== CPNE8 (Copine-8) in Homo sapiens ==

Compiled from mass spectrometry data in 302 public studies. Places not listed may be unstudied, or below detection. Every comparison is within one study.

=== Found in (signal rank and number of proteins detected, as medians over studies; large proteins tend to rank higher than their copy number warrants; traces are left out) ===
• appendix | rank 480 of 2000 (1 study)
• heart | rank 690 of 3200 (2 studies, 450 to 930)
• temporal lobe | rank 820 of 3800 (1 study)
• iPSC-derived microglia | rank 980 of 5000 (2 studies, 970 to 1000)
• medulla oblongata | rank 820 of 2900 (1 study)
• A2780 cells | rank 1300 of 7300 (3 studies, 430 to 2600)
• parietal cortex | rank 970 of 3700 (1 study)
• brain microvascular endothelial cells | rank 1300 of 6300 (2 studies)
• CD4+ T cells | rank 1500 of 7700 (2 studies, 640 to 2400)
• chorionic villi | rank 660 of 1500 (1 study)
• head and neck squamous cell carcinoma tumor | rank 1700 of 9200 (1 study)
• seminal vesicle | rank 760 of 1800 (1 study)
• EA.hy926 cells | rank 1600 of 7900 (2 studies, 1100 to 2000)
• occipital cortex | rank 1100 of 3800 (1 study)
• SU.86.86 cells | rank 1600 of 7900 (1 study)
• thyroid | rank 850 of 2200 (1 study)
• trophectoderm-like cells | rank 1700 of 8600 (1 study)
• saliva | rank 640 of 1000 (1 study)
• tonsil | rank 960 of 2200 (1 study)
• prostate | rank 1100 of 2500 (1 study)
• ovarian clear cell carcinoma cells | rank 1700 of 6100 (1 study)
• liver | rank 1700 of 5800 (6 studies, 750 to 4800)
• glomerulus | rank 970 of 1900 (3 studies, 930 to 1100)
• OCI-AML3 cells | rank 1700 of 5100 (2 studies, 860 to 2400)
• frontal cortex | rank 1500 of 4100 (3 studies, 1000 to 2500)
• Flp-In T-REx 293 cells | rank 2200 of 8300 (1 study)
• C-33 A cells | rank 910 of 1400 (1 study)
• urine | rank 1100 of 2000 (1 study)
• induced neurons | rank 2200 of 7600 (1 study)
• H1299 cells | rank 2000 of 5900 (2 studies, 710 to 3400)
• endometrium | rank 1700 of 4000 (1 study)
• LM2 cells | rank 2300 of 7400 (1 study)
• placenta | rank 1300 of 2500 (1 study)
• AML cells | rank 2100 of 6200 (2 studies, 1800 to 2500)
• HCCLM3 cells | rank 2100 of 5800 (1 study)
• lentoid bodies | rank 2600 of 8700 (1 study)
• cervical squamous cell carcinoma cells | rank 2300 of 6300 (1 study)
• dermal microvascular endothelial cells | rank 2300 of 6700 (2 studies, 1200 to 3400)
• HUVEC-CS cells | rank 2200 of 5900 (1 study)
• OV231 cells | rank 2400 of 7200 (1 study)
• prefrontal cortex | rank 2800 of 8500 (1 study)
• cancer cell lines | rank 2600 of 7300 (1 study)
• anus | rank 1600 of 2600 (1 study)
• BE(2)-C cells | rank 2300 of 5400 (2 studies, 1800 to 2700)
• MelJuSo cells | rank 2500 of 6700 (1 study)
• hCMEC/D3 cells | rank 2300 of 5500 (2 studies, 2000 to 2700)
• occipital artery | rank 2100 of 4200 (1 study)
• NCI-H1568 cells | rank 2700 of 7200 (1 study)
• hippocampus | rank 2200 of 4700 (2 studies, 1800 to 2600)
• Panc-1 cells | rank 2600 of 6600 (5 studies, 1100 to 3900)
• A549 cells (Homo sapiens with Simian adenovirus Y25 with Severe acute respiratory syndrome coronavirus 2) | rank 2700 of 6400 (1 study)
• A375R cells | rank 2500 of 5600 (1 study)
• MDA-MB-231-LM2 cells | rank 2500 of 5600 (1 study)
• iPSC-derived macrophages | rank 2500 of 5300 (3 studies, 1500 to 3500)
• mobilized peripheral blood CD34+ cells | rank 3100 of 8300 (1 study)
• KYSE-270 cells | rank 3100 of 8300 (1 study)
• synovial membrane | rank 2900 of 7000 (1 study)
• Mono-Mac-6 cells | rank 2700 of 6000 (1 study)
• white matter | rank 2900 of 6900 (1 study)
• HepG2 cells | rank 3200 of 8200 (3 studies, 2900 to 6600)
• cultured breast cell line | rank 2900 of 6900 (1 study)
• adrenal gland | rank 2600 of 5600 (2 studies, 930 to 4300)
• SK-N-BE(2) cells | rank 2900 of 6800 (2 studies, 2300 to 3500)
• leukemic stem/progenitor cells | rank 3100 of 7800 (1 study)
• temporal artery | rank 2300 of 4200 (1 study)
• induced pluripotent stem cells | rank 3200 of 7700 (4 studies, 1400 to 5400)
• 3D bone model | rank 2100 of 3300 (1 study)
• THP-1 macrophages (Homo sapiens with Vaccinia virus) | rank 3100 of 7200 (1 study)
• HEK293T cells | rank 3200 of 7300 (12 studies, middle half 2300 to 3900)
• carotid atherosclerotic plaque | rank 2500 of 4400 (1 study)
• Ewing sarcoma cells | rank 3200 of 7300 (1 study)
• A549 cells | rank 3300 of 7500 (13 studies, middle half 2700 to 4300)
• THP-1 cells | rank 2900 of 5600 (10 studies, middle half 1900 to 3300)
• cortical organoids | rank 3100 of 6100 (1 study)
• cerebral cortex | rank 3000 of 5600 (3 studies, 2400 to 3600)
• T-REx-293 cells | rank 3500 of 7100 (2 studies, 2600 to 4400)
• MDA-MB-231 cells | rank 3300 of 6400 (11 studies, middle half 2800 to 4500)
• placenta barrier model | rank 3500 of 7000 (1 study)
• lung | rank 3400 of 6600 (2 studies, 590 to 6200)
• SK-MEL-28 cells | rank 4400 of 11000 (1 study)
• Flp-In 293 cells | rank 3700 of 7700 (1 study)
• PSN1 cells | rank 4000 of 8900 (1 study)
• THP-1 cells (Homo sapiens with Semliki Forest virus) | rank 3000 of 4900 (1 study)
• MM.1S cells | rank 3500 of 6800 (3 studies, 1500 to 4700)
• 1321N1 cells | rank 4500 of 11000 (1 study)
• LM3 cells | rank 3100 of 5300 (1 study)
• monocyte-derived macrophages | rank 3300 of 5800 (3 studies, 1900 to 3500)
• A549 cells (Homo sapiens with Influenza A virus) | rank 4100 of 8800 (2 studies, 3900 to 4300)
• TT cells | rank 3900 of 8100 (1 study)
• proximal tubular epithelial cells | rank 3500 of 6400 (1 study)
• MM6 cells | rank 3400 of 5900 (1 study)
• MEG-01 cells | rank 3800 of 7300 (2 studies, 3000 to 4500)
• HT-1080 cells | rank 4100 of 8500 (2 studies, 3900 to 4300)
• Huh7 cells | rank 4000 of 8200 (5 studies, 2600 to 4700)
• craniopharyngioma | rank 3200 of 5300 (1 study)
• iPSC-derived endothelial cells | rank 3700 of 6700 (1 study)
• MEL202 R625G-DEG cells | rank 4000 of 7900 (1 study)
• kidney | rank 3600 of 6400 (1 study)
• blastocyst | rank 3500 of 5800 (1 study)
• bronchial epithelial cells (Homo sapiens with Severe acute respiratory syndrome coronavirus 2) | rank 3400 of 5400 (1 study)
• THP-1 macrophages | rank 3300 of 5200 (4 studies, 2800 to 3400)
• kidney cortex | rank 3600 of 6200 (1 study)
• OV81.2 cells | rank 3900 of 7200 (1 study)
• cultured adipocytes | rank 3600 of 6000 (1 study)
• keratinocytes | rank 3300 of 4900 (1 study)
• osteoblasts | rank 3900 of 7100 (1 study)
• HEK293 Flp-In cells | rank 4300 of 8400 (1 study)
• skeletal muscle | rank 3300 of 5100 (1 study)
• IGROV1 cells | rank 3400 of 5200 (1 study)
• A375 cells | rank 3900 of 6800 (7 studies, 1100 to 5200)
• right atrium | rank 3400 of 5300 (1 study)
• CA1 region of hippocampus | rank 3400 of 5300 (1 study)
• renal proximal tubular epithelial cells | rank 4100 of 7500 (1 study)
• U2OS cells | rank 4000 of 7000 (6 studies, 1900 to 4400)
• MDA-MB-468 cells | rank 4300 of 8200 (2 studies, 3000 to 5600)
• kidney tubulointerstitium | rank 4000 of 6800 (1 study)
• HEK293 cells | rank 4100 of 7400 (20 studies, middle half 2900 to 4800)
• renal proximal tubular epithelial cells (Homo sapiens with BK polyomavirus) | rank 4200 of 7500 (1 study)
• SUM159PT cells | rank 3900 of 6400 (3 studies, 2500 to 4700)
• DU145 cells | rank 3800 of 6000 (1 study)
• ARPE-19 cells | rank 4400 of 8300 (1 study)
• A549-hACE2 cells (Homo sapiens with Severe acute respiratory syndrome coronavirus 2) | rank 4000 of 6700 (1 study)
• temporal cortex | rank 3600 of 5300 (1 study)
• A549-hACE2 cells | rank 4100 of 6700 (1 study)
• SK-N-BE(2) cells (Homo sapiens with Human alphaherpesvirus 3) | rank 3800 of 5600 (1 study)
• K029A cells | rank 4100 of 6600 (1 study)
• A549-ACE2 cells | rank 4000 of 6300 (1 study)
• thoracic aorta | rank 4200 of 6800 (1 study)
• ML-2 cells | rank 3900 of 5800 (1 study)
• KBM-7 cells | rank 4400 of 7500 (1 study)
• COR-L24 cells | rank 4700 of 8500 (1 study)
• microglia | rank 4400 of 7200 (1 study)
• bronchial epithelial cells | rank 3800 of 5500 (1 study)
• HAP1 cells | rank 4400 of 7200 (6 studies, 2200 to 5200)
• MIA PaCa-2 cells | rank 4200 of 6400 (4 studies, 1200 to 5300)
• umbilical vein endothelial cells | rank 4000 of 5900 (3 studies, 1500 to 4100)
• Hep3B2.1-7 cells | rank 4300 of 6600 (1 study)
• articular chondrocytes | rank 4500 of 7200 (1 study)
• A549-ACE2 cells (Homo sapiens with Severe acute respiratory syndrome coronavirus 2) | rank 4300 of 6300 (1 study)
• lymphoma cell lines | rank 5100 of 9100 (1 study)
• WM239A cells | rank 4600 of 7200 (1 study)
• hTERT RPE-1 cells | rank 4600 of 7100 (1 study)
• BT-20 cells | rank 4900 of 8100 (1 study)
• HCT116 cells | rank 4700 of 7500 (6 studies, 4500 to 5300)
• breast | rank 4700 of 7300 (1 study)
• 1BR3-hTERT cells | rank 4700 of 7400 (1 study)
• SNU-423 cells | rank 4500 of 6600 (1 study)
• U-87 MG cells | rank 4900 of 7900 (2 studies, 4700 to 5200)
• MCF10A cells | rank 4700 of 7300 (4 studies, 3000 to 6000)
• HUVEC | rank 4900 of 7700 (2 studies, 3700 to 6100)
• OVCAR-3 cells | rank 5200 of 8700 (2 studies, 4500 to 6000)
• PC-3 cells | rank 5100 of 8300 (2 studies, 4900 to 5400)
• giant cell tumor of bone cells | rank 4800 of 7000 (1 study)
• urothelial cells (Homo sapiens with BK polyomavirus) | rank 5000 of 7500 (1 study)
• SK-MEL-147 cells | rank 5100 of 8000 (1 study)
• urothelial cells | rank 5000 of 7500 (1 study)
• embryoid bodies | rank 5500 of 8900 (1 study)
• kidney tubular epithelial cells | rank 5800 of 9200 (1 study)
• KCNR cells | rank 5700 of 8700 (1 study)
• MAST109 cells | rank 6000 of 8700 (1 study)
• NCI-H660 cells | rank 6600 of 9500 (1 study)

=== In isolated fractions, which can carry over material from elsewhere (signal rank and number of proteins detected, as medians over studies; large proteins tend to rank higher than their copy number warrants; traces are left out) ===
• MDA-MB-231 cells, extracellular vesicles | rank 140 of 1500 (4 studies, 74 to 440)
• MT-2 cells, extracellular vesicles (Homo sapiens with human T-lymphotropic virus 1) | rank 87 of 570 (1 study)
• H1299 cells, extracellular vesicles | rank 100 of 640 (1 study)
• HEK293T cells, extracellular vesicles | rank 200 of 2100 (3 studies, 150 to 200)
• HUVEC, extracellular vesicles (Homo sapiens with Zika virus) | rank 110 of 660 (1 study)
• brain microvascular endothelial cells, extracellular vesicles | rank 180 of 1500 (1 study)
• amniotic fluid, extracellular vesicles | rank 320 of 4100 (2 studies, 180 to 460)
• brain microvascular endothelial cells, extracellular vesicles (Homo sapiens with Escherichia coli) | rank 200 of 1200 (1 study)
• PC-3 cells, extracellular vesicles | rank 160 of 670 (1 study)
• PANC-1 cells, extracellular vesicles | rank 360 of 2500 (1 study)
• LAPC-4 cells, extracellular vesicles | rank 670 of 5600 (1 study)
• glomerulus, cellular fraction | rank 510 of 2300 (1 study)
• HEK293T cells, culture medium | rank 420 of 1600 (1 study)
• HIPEC cells, extracellular vesicles | rank 520 of 2200 (1 study)
• NB-EBC1 cells, plasma membrane | rank 780 of 5000 (1 study)
• OMM2.5 cells, extracellular vesicles | rank 450 of 1600 (1 study)
• virions (Zaire ebolavirus with Homo sapiens) | rank 710 of 3300 (1 study)
• HEK293 cells, nucleoplasm | rank 760 of 3400 (1 study)
• HIPEC cells, extracellular vesicles (Homo sapiens with Human betaherpesvirus 5) | rank 680 of 2300 (1 study)
• HEK293T cells, microsomes | rank 1200 of 5600 (1 study)
• HEK293 cells, chromatin | rank 1300 of 4500 (1 study)
• HEK293F cells, nucleus | rank 1400 of 5100 (1 study)
• NBL-S cells, plasma membrane | rank 1400 of 4800 (1 study)

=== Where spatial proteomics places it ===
• cytosol, including cytoskeleton | HCC827 cells
• plasma membrane | HEK293 cells

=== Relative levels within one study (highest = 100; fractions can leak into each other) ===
• autonomic ganglia cancer cell lines 100, liver cancer cell lines 63, kidney cancer cell lines 52, lung cancer cell lines 51, down to stomach cancer cell lines 10
• CAL-51 cells 100, BT-20 cells 91, HCC1143 cells 65, MDA-MB-157 cells 53, down to MCF7 cells 17
• HCC2157 cells 100, MDA-MB-231 cells 98, MDA-MB-468 cells 93, HCC1599 cells 81, down to SUM185PE cells 47
• OCI-AML3 cells 100, Mono-Mac-6 cells 79, THP-1 cells 67, MM6 cells 51, down to SD-1 cells 5
• SEM cells 100, COG-LL-356h cells 62, CCRF-SB cells 56, MHH-CALL-3 cells 45, down to COG-LL-402h cells 4
• SU.86.86 cells 100, KYSE-270 cells 32, TT cells 20, COR-L24 cells 14
• PLC/PRF/5 cells 100, HuH-1 cells 66, SNU-182 cells 65, SNU-387 cells 63, down to Hep3B cells 27
• PLC/PRF/5 cells 100, PH5CM-LTb1 cells 97, PH5CH-LTm cells 86, HuH-1 cells 66, down to Hep3B cells 27
• fractions of HEK293T cells: microsomes 100, SEC61b-positive ER membrane vesicles 69, whole 57
• fractions of MDA-MB-231 cells: small extracellular vesicles 100, large extracellular vesicles 12, motile vesicles 4, blebbisomes 3

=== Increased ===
• osteogenic induction for 14 days vs growth medium (day 0), mock control cells [human ASC/TERT1 adipose-derived mesenchymal stem cells carrying an empty vector]: 4.9x (n=3)
• osteogenic induction for 14 days vs growth medium (day 0), control shRNA cells [human ASC/TERT1 adipose-derived mesenchymal stem cells carrying a control shRNA vector]: quantified only in shCtrl day 14 (n=3)
• EBV infection (2 days) vs uninfected [primary B cells isolated from human peripheral blood and cultured]: 2.5x (n=3)
• EBV infection (4 days) vs uninfected [primary B cells isolated from human peripheral blood and cultured]: 3.2x (n=3)
• EBV infection (7 days) vs uninfected [primary B cells isolated from human peripheral blood and cultured]: 4.7x (n=3)
• EBV infection (14 days) vs uninfected [primary B cells isolated from human peripheral blood and cultured]: 5.2x (n=3)
• EBV infection (28 days) vs uninfected [primary B cells isolated from human peripheral blood and cultured]: 4.7x (n=3)
• interferon gamma vs untreated [cultured human brain endothelial cells]: 2.1x (n=3)
• cortical organoids (IDMA medium) vs undifferentiated iPSCs [10-week cortical organoids differentiated from human induced pluripotent stem cells vs human induced pluripotent stem cells (UCLiOO017-A-1 line)]: quantified only in IDMA organoid (n=3)
• cortical organoids (BrainPhys medium) vs undifferentiated iPSCs [10-week cortical organoids differentiated from human induced pluripotent stem cells vs human induced pluripotent stem cells (UCLiOO017-A-1 line)]: quantified only in BrainPhys organoid (n=3)
• embryoid body differentiation vs undifferentiated stem cells [embryoid bodies differentiated from human HS980 embryonic stem cells vs human HS980 embryonic stem cells]: 1.7x (n=3)
• chronic heat stress 39 °C for 4 days vs 37 °C, wild type [human HEK293T cells]: 1.7x (n=3)
• LYSET knockout vs wild type [lysosomes purified from human HEK293T cells]: 4.7x (n=3)
• interferon gamma vs untreated [cultured human umbilical vein endothelial cells]: 2.5x (n=3)
• Ngn2-induced neurons (18 days) vs hiPSCs [human hiPSC-derived Ngn2-induced neurons vs human hiPSCs]: 3.4x (n=2)
• day 4 vs day 0 of neuronal differentiation [H9 human embryonic stem cells differentiating into induced neurons by NGN2 induction]: 1.4x (n=2)
• day 17 of differentiation vs day 0 [human induced pluripotent stem cells differentiated into keratinocytes in culture]: 2.7x (n=5)
• day 11 of differentiation vs day 0 iPSCs [human Ff-I01 iPSCs differentiated into hepatocyte-like cells in 2D culture]: 1.7x (n=3)
• day 13 of differentiation vs day 0 iPSCs [human Ff-I01 iPSCs differentiated into hepatocyte-like cells in 2D culture]: 2.3x (n=3)
• day 21 of differentiation vs day 0 iPSCs [human Ff-I01 iPSCs differentiated into hepatocyte-like cells in 2D culture]: 1.7x (n=3)
• co-culture with neural progenitor cells vs spheroids alone [human MCF-7 breast cancer cells FACS-sorted from 3D spheroids]: 2.7x (n=4)
• day 59 duct-like organoids vs day 13 pancreatic progenitors [pancreatic cells differentiated in vitro from human embryonic stem cell line HUES8]: 1.8x (n=3)
• 500 nM brequinar (24 h) vs DMSO [human PaTu-8902 pancreatic cancer cells]: 1.5x (n=3)
• 5 uM brequinar (24 h) vs DMSO [human PaTu-8902 pancreatic cancer cells]: 1.5x (n=3)
• 500 nM brequinar (7 days) vs DMSO [human PaTu-8902 pancreatic cancer cells]: 1.7x (n=3)
• 5 uM brequinar (7 days) vs DMSO [human PaTu-8902 pancreatic cancer cells]: 1.4x (n=3)
• day 18 vs day 0 of neuronal induction, 2D culture [human ReNcell neural stem cells differentiated into neurons]: 1.8x (n=2)
• 10 µM TBBPA vs DMSO (8 days) [in vitro differentiated human SGBS adipocytes]: 3x (n=4)
• MVA infection (12 h) vs mock-infected (12 h) [PMA-differentiated human THP-1 macrophages]: 1.4x (n=2)
• MVA infection with cytosine arabinoside (12 h) vs mock-infected (12 h) [PMA-differentiated human THP-1 macrophages]: 1.4x (n=2)
• 2% DMSO vs N2B27 medium without DMSO [human naive pluripotent stem cells differentiated in 2D culture toward trophectoderm]: 2.8x
• laminar shear stress vs static [human umbilical vein endothelial cells (HUVEC) cultured under flow or static conditions]: 1.7x (n=4)
• laminar vs oscillatory shear stress [human umbilical vein endothelial cells (HUVEC) cultured under flow or static conditions]: 1.6x (n=4)
• CKD stage 5 vs healthy controls [urine of adult people]: 7.4x (n=6)
• CKD stage 5 vs CKD stage 1 [urine of adult people]: 5.1x (n=9)

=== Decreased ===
• vemurafenib (24 h) vs untreated [human A375 melanoma cells]: 1.6x (n=3)
• DZNep vs vehicle, mock-infected [human A549-ACE2 cells]: quantified only in mock vehicle (n=4)
• tubercidin vs DMSO, SARS-CoV-2 infected [human A549-ACE2 cells]: 1.5x (n=4)
• colon tumour vs non-tumour mucosa [extracellular vesicles isolated from the interstitium of human colon tissue]: 2.6x (n=10)
• Torin vs DMSO [cultured human cells (FamC set)]: 1.5x (n=4)
• FBL knockdown vs scrambled control, 96 h [cultured human cells]: 1.5x (n=3)
• Httex1 72Q-GFP vs GFP alone [urea-soluble insoluble fraction of human HEK293 cells transfected with huntingtin exon 1 constructs]: 1.9x (n=3)
• hypoxia (1% O2, 1 week) vs normoxia (21% O2) [human HEK293 wild-type cells]: 2.1x (n=3)
• MLN4924 (2 µM, 24 h) vs DMSO [human HEK293T cells]: 1.8x (n=3)
• day 12 vs day 0 of neuronal differentiation [H9 human embryonic stem cells differentiating into induced neurons by NGN2 induction]: 1.4x (n=2)
• day 7 of neuronal induction vs undifferentiated iPSCs [human iPSC-derived cells carrying doxycycline-inducible NGN2, cultured feeder-free]: 1.9x (n=3)
• day 3 of neuronal differentiation vs undifferentiated iPSCs [human KOLF2.1J iPSCs differentiated into neurons in culture]: 2.3x (n=5)
• day 7 of neuronal differentiation vs undifferentiated iPSCs [human KOLF2.1J iPSCs differentiated into neurons in culture]: quantified only in day 0 (n=5)
• day 10 of neuronal differentiation vs undifferentiated iPSCs [human KOLF2.1J iPSCs differentiated into neurons in culture]: quantified only in day 0 (n=5)
• day 14 of neuronal differentiation vs undifferentiated iPSCs [human KOLF2.1J iPSCs differentiated into neurons in culture]: quantified only in day 0 (n=5)
• day 21 of neuronal differentiation vs undifferentiated iPSCs [human KOLF2.1J iPSCs differentiated into neurons in culture]: quantified only in day 0 (n=5)
• day 15 of differentiation vs day 0, wild type [human LUHMES cells differentiated towards neurons in culture]: quantified only in WT day 0 (n=3)
• large cell neuroendocrine carcinoma vs adenocarcinoma [early-stage non-small cell lung cancer tumours]: 1.4x (n=10)
• CASP3 shRNA vs scrambled shRNA, 3 days after transduction [human MDA-MB-231 breast cancer cells]: 1.6x (n=2)
• formalin-fixed paraffin-embedded vs fresh frozen preservation [WHO grade I meningioma tumour tissue from patients]: 1.8x (n=8)
• 5 uM brequinar (24 h) vs DMSO [human PaTu-8988T pancreatic cancer cells]: 1.4x (n=3)
• day 3 vs day 0 of neuronal induction, 3D culture [human ReNcell neural stem cells differentiated into neurons]: 1.9x (n=2)
• day 8 vs day 0 of neuronal induction, 3D culture [human ReNcell neural stem cells differentiated into neurons]: 1.5x (n=2)
• palbociclib 6 days vs 2 days [human RPE1 cells arrested in G1 with palbociclib]: 1.6x (n=3)
• 10 µM TBBPS vs DMSO (8 days) [in vitro differentiated human SGBS adipocytes]: 2x (n=4)
• Semliki Forest virus infection vs mock [human THP-1 cells]: 1.5x (n=4)
• recipients 4 weeks after transplantation vs donors before transplantation [urine of people in living kidney transplantation]: 1.6x (n=23)
• recipients 1 year after transplantation vs donors before transplantation [urine of people in living kidney transplantation]: 1.7x (n=4)
• reconditioning with whole blood vs decellularized [tissue-engineered human veins]: 1.4x (n=15)

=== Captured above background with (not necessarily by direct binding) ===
• CD9-TurboID vs cytosolic TurboID, 60 min biotin [streptavidin pull-downs of biotinylated proteins from CD9-knockout human A549 lung epithelial cells]: quantified only in CD9 uninfected 60 min (n=3)
• CD9-TurboID vs cytosolic TurboID, 240 min biotin [streptavidin pull-downs of biotinylated proteins from CD9-knockout human A549 lung epithelial cells]: quantified only in CD9 uninfected 240 min (n=3)
• Kir2.1 wild-type BioID vs transmembrane control BioID [BirA*-FLAG bait BioID streptavidin pull-downs from human Flp-In T-REx 293 cells]: quantified only in Kir2.1 WT (n=3)
• LYN-miniTurbo pull-down vs GFP-miniTurbo, both DMSO [streptavidin pull-downs of miniTurbo proximity labelling in human Flp-In T-REx 293 cells]: 7x (n=3)
• MCAM-BirA*-HA pull-down vs Lyn11-BirA*-HA pull-down [BioID streptavidin pull-downs from human melanoma cells]: 4.2x (n=3)
• galectin-9 IP vs isotype IgG IP [anti-galectin-9 immunoprecipitates from human monocyte-derived dendritic cells vs anti-IgG isotype control immunoprecipitates from human monocyte-derived dendritic cells]: quantified only in Gal9 IP (n=3)
• BirA*-KRasG12V pull-down vs BirA* alone, cells on plastic dishes [streptavidin pull-downs from a human pancreatic cell line (KP4, Suit-2 or h6c7) expressing BirA* constructs]: quantified only in KRas plastic (n=3)
• APEX2-ULK1-K46I vs APEX2 alone, both tethered to mitochondria [APEX2 proximity-labelling streptavidin pull-downs from human U2OS Flp-In T-REx cells expressing mitochondria-anchored FRB-FIS1]: 3x (n=3)

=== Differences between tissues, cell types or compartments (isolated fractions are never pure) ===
• nucleus vs cytoplasm in mock-infected cells [Homo sapiens cultured cells]: 37x higher (n=4)
• plasma membrane vs crude membrane in HBMEC/ciB cells [Homo sapiens HBMEC/ciB cells]: 2x higher (n=3)
• immortalized HCMEC/D3 cells vs primary HBMVEC [Homo sapiens]: 2.4x lower (n=3)
• nuclear fraction vs cytoplasmic fraction [Homo sapiens HEK293F cells]: 2x higher (n=4)
• microsomes vs cell lysate [human HEK293T cells expressing cleavable epitope-tagged SEC61b]: 1.6x higher (n=3)
• MoVes vs small EVs [extracellular vesicles from human MDA-MB-231 breast cancer cells]: 26x lower (n=3)